Title: Chlorocebus sabaeus PLS3 – Plastin 3

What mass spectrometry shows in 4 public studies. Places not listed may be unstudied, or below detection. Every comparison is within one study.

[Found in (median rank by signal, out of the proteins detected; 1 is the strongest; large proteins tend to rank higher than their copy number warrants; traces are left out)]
• COS-7 cells; no. 1100 of 7900 (1 study)
• Vero E6 cells (Chlorocebus sabaeus with Severe acute respiratory syndrome coronavirus 2); no. 920 of 4400 (3 studies, 630 to 1600)
• Vero E6 cells; no. 1100 of 5100 (2 studies, 960 to 1200)